Title: Flavobacterium johnsoniae T9SS C-terminal target domain-containing protein (Fjoh_0983)

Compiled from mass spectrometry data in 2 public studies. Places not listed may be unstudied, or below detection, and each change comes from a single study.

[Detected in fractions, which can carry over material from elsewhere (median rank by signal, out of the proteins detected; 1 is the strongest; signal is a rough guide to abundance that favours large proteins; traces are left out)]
cultured cells, culture medium; no. 150 of 1200 (1 study)
cultured cells, soluble fraction; no. 230 of 2400 (1 study)

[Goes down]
membranes of Flavobacterium johnsoniae UW101 bamA depletion strain grown in CYE medium | BamA depletion (aTC removed 6 h) vs BamA induced (with aTC) | 1.9x (n=3)